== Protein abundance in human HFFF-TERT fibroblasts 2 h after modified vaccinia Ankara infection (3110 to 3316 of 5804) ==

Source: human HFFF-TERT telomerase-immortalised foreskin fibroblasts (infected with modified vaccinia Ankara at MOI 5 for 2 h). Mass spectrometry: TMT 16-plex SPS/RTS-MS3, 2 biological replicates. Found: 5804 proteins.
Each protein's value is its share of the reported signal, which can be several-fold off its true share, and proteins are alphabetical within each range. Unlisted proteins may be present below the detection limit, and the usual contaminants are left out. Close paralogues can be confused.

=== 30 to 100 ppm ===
gene,protein,matched_species
ABHD14B,Putative protein-lysine deacylase ABHD14B,Homo sapiens
ABR,Active breakpoint cluster region-related protein,Homo sapiens
ABRACL,Costars family protein ABRACL,Homo sapiens
ACAM3000_MVA_071,Protein G3,Vaccinia virus
ADPRS,ADP-ribosylhydrolase ARH3,Homo sapiens
AP1S1,AP-1 complex subunit sigma-1A,Homo sapiens
APP,Amyloid-beta precursor protein,Homo sapiens
ARHGEF40,Rho guanine nucleotide exchange factor 40,Homo sapiens
ASAP3,"Arf-GAP with SH3 domain, ANK repeat and PH domain-containing protein 3",Homo sapiens
ATG4B,Cysteine protease ATG4B,Homo sapiens
ATP6V1D,V-type proton ATPase subunit D,Homo sapiens
AUP1,Lipid droplet-regulating VLDL assembly factor AUP1,Homo sapiens
BCAR1,Breast cancer anti-estrogen resistance protein 1,Homo sapiens
BCKDHB,"2-oxoisovalerate dehydrogenase subunit beta, mitochondrial",Homo sapiens
BCR,Breakpoint cluster region protein,Homo sapiens
BNIP1,Vesicle transport protein SEC20,Homo sapiens
BORCS6,BLOC-1-related complex subunit 6,Homo sapiens
C4A,Complement C4-A,Homo sapiens
C9orf78,Splicing factor C9orf78,Homo sapiens
CAND2,Cullin-associated NEDD8-dissociated protein 2,Homo sapiens
CANT1,Soluble calcium-activated nucleotidase 1,Homo sapiens
CASP6,Caspase-6,Homo sapiens
CC2D1B,Coiled-coil and C2 domain-containing protein 1B,Homo sapiens
CCDC80,Coiled-coil domain-containing protein 80,Homo sapiens
CCDC91,Coiled-coil domain-containing protein 91,Homo sapiens
CDC26,Anaphase-promoting complex subunit CDC26,Homo sapiens
CDC42EP3,Cdc42 effector protein 3,Homo sapiens
CDK13,Cyclin-dependent kinase 13,Homo sapiens
CIAPIN1,Anamorsin,Homo sapiens
CLPTM1,Putative lipid scramblase CLPTM1,Homo sapiens
COIL,Coilin,Homo sapiens
COMMD1,COMM domain-containing protein 1,Homo sapiens
COMMD3,COMM domain-containing protein 3,Homo sapiens
COMMD7,COMM domain-containing protein 7,Homo sapiens
COPS7B,COP9 signalosome complex subunit 7b,Homo sapiens
CPSF1,Cleavage and polyadenylation specificity factor subunit 1,Homo sapiens
CPT1A,"Carnitine O-palmitoyltransferase 1, liver isoform",Homo sapiens
CROCC,Rootletin,Homo sapiens
CTBP1,C-terminal-binding protein 1,Homo sapiens
CTDP1,RNA polymerase II subunit A C-terminal domain phosphatase,Homo sapiens
CTPS2,CTP synthase 2,Homo sapiens
DCLK2,Serine/threonine-protein kinase DCLK2,Homo sapiens
DDX28,Probable ATP-dependent RNA helicase DDX28,Homo sapiens
DECR2,"Peroxisomal 2,4-dienoyl-CoA reductase [(3E)-enoyl-CoA-producing]",Homo sapiens
DHPS,Deoxyhypusine synthase,Homo sapiens
DLGAP4,Disks large-associated protein 4,Homo sapiens
DNAJC16,DnaJ homolog subfamily C member 16,Homo sapiens
DNTTIP2,Deoxynucleotidyltransferase terminal-interacting protein 2,Homo sapiens
DYSF,Dysferlin,Homo sapiens
EEF2K,Eukaryotic elongation factor 2 kinase,Homo sapiens
EEFSEC,Selenocysteine-specific elongation factor,Homo sapiens
EIF2B5,Translation initiation factor eIF2B subunit epsilon,Homo sapiens
ELMO1,Engulfment and cell motility protein 1,Homo sapiens
ENDOD1,Endonuclease domain-containing 1 protein,Homo sapiens
ENDOG,"Endonuclease G, mitochondrial",Homo sapiens
ENSA,Alpha-endosulfine,Homo sapiens
EPS8L2,Epidermal growth factor receptor kinase substrate 8-like protein 2,Homo sapiens
ERAL1,"GTPase Era, mitochondrial",Homo sapiens
ERI1,3'-5' exoribonuclease 1,Homo sapiens
EXOSC2,Exosome complex component RRP4,Homo sapiens
EXOSC8,Exosome complex component RRP43,Homo sapiens
FASTKD2,"FAST kinase domain-containing protein 2, mitochondrial",Homo sapiens
FOCAD,Focadhesin,Homo sapiens
GABPA,GA-binding protein alpha chain,Homo sapiens
GCDH,"Glutaryl-CoA dehydrogenase, mitochondrial",Homo sapiens
GNPDA2,Glucosamine-6-phosphate deaminase 2,Homo sapiens
GOLGA5,Golgin subfamily A member 5,Homo sapiens
GPX4,Phospholipid hydroperoxide glutathione peroxidase GPX4,Homo sapiens
GRK2,Beta-adrenergic receptor kinase 1,Homo sapiens
GTF3C1,General transcription factor 3C polypeptide 1,Homo sapiens
H6PD,GDH/6PGL endoplasmic bifunctional protein,Homo sapiens
HDHD5,Haloacid dehalogenase-like hydrolase domain-containing 5,Homo sapiens
HLTF,Helicase-like transcription factor,Homo sapiens
HYPK,Huntingtin-interacting protein K,Homo sapiens
INPP4A,Inositol polyphosphate-4-phosphatase type I A,Homo sapiens
KIF13B,Kinesin-like protein KIF13B,Homo sapiens
KIRREL1,Kin of IRRE-like protein 1,Homo sapiens
LAMTOR5,Ragulator complex protein LAMTOR5,Homo sapiens
LAS1L,Ribosomal biogenesis protein LAS1L,Homo sapiens
LPCAT1,Lysophosphatidylcholine acyltransferase 1,Homo sapiens
LPXN,Leupaxin,Homo sapiens
LRRC8A,Volume-regulated anion channel subunit LRRC8A,Homo sapiens
LRRC8C,Volume-regulated anion channel subunit LRRC8C,Homo sapiens
LUC7L,Putative RNA-binding protein Luc7-like 1,Homo sapiens
MBOAT7,Membrane-bound acylglycerophosphatidylinositol O-acyltransferase MBOAT7,Homo sapiens
MCFD2,Multiple coagulation factor deficiency protein 2,Homo sapiens
MCRIP1,Mapk-regulated corepressor-interacting protein 1,Homo sapiens
MIPEP,Mitochondrial intermediate peptidase,Homo sapiens
MIX23,Protein MIX23,Homo sapiens
MMS19,MMS19 nucleotide excision repair protein homolog,Homo sapiens
MOSPD2,Motile sperm domain-containing protein 2,Homo sapiens
MPDU1,Mannose-P-dolichol utilization defect 1 protein,Homo sapiens
MRPL4,Large ribosomal subunit protein uL4m,Homo sapiens
MRPL51,Large ribosomal subunit protein mL51,Homo sapiens
MTMR14,"Phosphatidylinositol-3,5-bisphosphate 3-phosphatase MTMR14",Homo sapiens
MTMR2,"Phosphatidylinositol-3,5-bisphosphate 3-phosphatase MTMR2",Homo sapiens
MTX2,Metaxin-2,Homo sapiens
MVA162R,Protein A49,Vaccinia virus
MVA189,Putative 21.7k protein,Vaccinia virus
NCBP3,Nuclear cap-binding protein subunit 3,Homo sapiens
NDUFA13,NADH dehydrogenase [ubiquinone] 1 alpha subcomplex subunit 13,Homo sapiens
NDUFA2,NADH dehydrogenase [ubiquinone] 1 alpha subcomplex subunit 2,Homo sapiens
NDUFA8,NADH dehydrogenase [ubiquinone] 1 alpha subcomplex subunit 8,Homo sapiens
NEDD8,Ubiquitin-like protein NEDD8,Homo sapiens
NKRF,NF-kappa-B-repressing factor,Homo sapiens
NT5C2,Cytosolic purine 5'-nucleotidase,Homo sapiens
NTAN1,Protein N-terminal asparagine amidohydrolase,Homo sapiens
NTPCR,Cancer-related nucleoside-triphosphatase,Homo sapiens
NUB1,NEDD8 ultimate buster 1,Homo sapiens
NUBP1,Cytosolic Fe-S cluster assembly factor NUBP1,Homo sapiens
NUBP2,Cytosolic Fe-S cluster assembly factor NUBP2,Homo sapiens
OARD1,ADP-ribose glycohydrolase OARD1,Homo sapiens
OBI1,ORC ubiquitin ligase 1,Homo sapiens
OCIAD2,OCIA domain-containing protein 2,Homo sapiens
OGFR,Opioid growth factor receptor,Homo sapiens
OPG054,Serine/threonine-protein kinase 2,Vaccinia virus
OPG116,Uracil-DNA glycosylase,Vaccinia virus
OSBPL10,Oxysterol-binding protein-related protein 10,Homo sapiens
OSBPL9,Oxysterol-binding protein-related protein 9,Homo sapiens
OXR1,Oxidation resistance protein 1,Homo sapiens
PACSIN3,Protein kinase C and casein kinase substrate in neurons protein 3,Homo sapiens
PAK4,Serine/threonine-protein kinase PAK 4,Homo sapiens
PDK1,"[Pyruvate dehydrogenase (acetyl-transferring)] kinase isozyme 1, mitochondrial",Homo sapiens
PEAK1,Inactive tyrosine-protein kinase PEAK1,Homo sapiens
PHF6,PHD finger protein 6,Homo sapiens
PIGK,GPI-anchor transamidase,Homo sapiens
PIGT,GPI-anchor transamidase component PIGT,Homo sapiens
PLCB1,"1-phosphatidylinositol 4,5-bisphosphate phosphodiesterase beta-1",Homo sapiens
PNO1,RNA-binding protein PNO1,Homo sapiens
POFUT2,GDP-fucose protein O-fucosyltransferase 2,Homo sapiens
POLR1G,DNA-directed RNA polymerase I subunit RPA34,Homo sapiens
POM121,Nuclear envelope pore membrane protein POM 121,Homo sapiens
PPAT,Amidophosphoribosyltransferase,Homo sapiens
PPCS,Phosphopantothenate--cysteine ligase,Homo sapiens
PPIL3,Peptidyl-prolyl cis-trans isomerase-like 3,Homo sapiens
PPP4R2,Serine/threonine-protein phosphatase 4 regulatory subunit 2,Homo sapiens
PPT1,Palmitoyl-protein thioesterase 1,Homo sapiens
PRAF2,PRA1 family protein 2,Homo sapiens
PRCC,Proline-rich protein PRCC,Homo sapiens
PRKAB2,5'-AMP-activated protein kinase subunit beta-2,Homo sapiens
PRKAG2,5'-AMP-activated protein kinase subunit gamma-2,Homo sapiens
PRTFDC1,Phosphoribosyltransferase domain-containing protein 1,Homo sapiens
PSMG1,Proteasome assembly chaperone 1,Homo sapiens
PTPN14,Tyrosine-protein phosphatase non-receptor type 14,Homo sapiens
PUM2,Pumilio homolog 2,Homo sapiens
PWP1,Periodic tryptophan protein 1 homolog,Homo sapiens
RAB12,Ras-related protein Rab-12,Homo sapiens
RAB8A,Ras-related protein Rab-8A,Homo sapiens
RAI1,Retinoic acid-induced protein 1,Homo sapiens
RBBP9,Serine hydrolase RBBP9,Homo sapiens
RBM10,RNA-binding protein 10,Homo sapiens
RINT1,RAD50-interacting protein 1,Homo sapiens
RIOK2,Serine/threonine-protein kinase RIO2,Homo sapiens
RNASEH2B,Ribonuclease H2 subunit B,Homo sapiens
RND3,Rho-related GTP-binding protein RhoE,Homo sapiens
RNF214,RING finger protein 214,Homo sapiens
RNGTT,mRNA-capping enzyme,Homo sapiens
RPF2,Ribosome production factor 2 homolog,Homo sapiens
RPS6KA3,Ribosomal protein S6 kinase alpha-3,Homo sapiens
SARM1,NAD(+) hydrolase SARM1,Homo sapiens
SEC24B,Protein transport protein Sec24B,Homo sapiens
SEC61B,Protein transport protein Sec61 subunit beta,Homo sapiens
SELENBP1,Methanethiol oxidase,Homo sapiens
SERPINB9,Serpin B9,Homo sapiens
SF3B4,Splicing factor 3B subunit 4,Homo sapiens
SH3D19,SH3 domain-containing protein 19,Homo sapiens
SNRPF,Small nuclear ribonucleoprotein F,Homo sapiens
SOAT1,Sterol O-acyltransferase 1,Homo sapiens
SP100,Nuclear autoantigen Sp-100,Homo sapiens
SPRYD4,SPRY domain-containing protein 4,Homo sapiens
SPRYD7,SPRY domain-containing protein 7,Homo sapiens
SQLE,Squalene monooxygenase,Homo sapiens
SRBD1,S1 RNA-binding domain-containing protein 1,Homo sapiens
SREK1,Splicing regulatory glutamine/lysine-rich protein 1,Homo sapiens
SRSF8,Serine/arginine-rich splicing factor 8,Homo sapiens
STMN4,Stathmin-4,Homo sapiens
STX4,Syntaxin-4,Homo sapiens
TAF10,Transcription initiation factor TFIID subunit 10,Homo sapiens
TARS2,"Threonine--tRNA ligase, mitochondrial",Homo sapiens
TASOR2,Protein TASOR 2,Homo sapiens
TGOLN2,Trans-Golgi network integral membrane protein 2,Homo sapiens
TMEM109,Voltage-gated monoatomic cation channel TMEM109,Homo sapiens
TMEM87B,Transmembrane protein 87B,Homo sapiens
TMOD1,Tropomodulin-1,Homo sapiens
TNS2,Tensin-2,Homo sapiens
TOM1,Target of Myb1 membrane trafficking protein,Homo sapiens
TOP1,DNA topoisomerase 1B,Vaccinia virus
TRAF2,TNF receptor-associated factor 2,Homo sapiens
TRAPPC9,Trafficking protein particle complex subunit 9,Homo sapiens
TRIM26,Tripartite motif-containing protein 26,Homo sapiens
TRIM4,E3 ubiquitin-protein ligase TRIM4,Homo sapiens
TRMT112,Multifunctional methyltransferase subunit TRM112-like protein,Homo sapiens
TRRAP,Transformation/transcription domain-associated protein,Homo sapiens
TTK,Dual specificity protein kinase TTK,Homo sapiens
TTPAL,Alpha-tocopherol transfer protein-like,Homo sapiens
TUBG2,Tubulin gamma-2 chain,Homo sapiens
TXNRD2,"Thioredoxin reductase 2, mitochondrial",Homo sapiens
UBR2,E3 ubiquitin-protein ligase UBR2,Homo sapiens
UBXN7,UBX domain-containing protein 7,Homo sapiens
USP16,Ubiquitin carboxyl-terminal hydrolase 16,Homo sapiens
VPS26C,Vacuolar protein sorting-associated protein 26C,Homo sapiens
WASHC3,WASH complex subunit 3,Homo sapiens
WTAP,Pre-mRNA-splicing regulator WTAP,Homo sapiens
XRCC1,DNA repair protein XRCC1,Homo sapiens
ZC3HC1,Zinc finger C3HC-type protein 1,Homo sapiens
ZMYM2,Zinc finger MYM-type protein 2,Homo sapiens
ZNF532,Zinc finger protein 532,Homo sapiens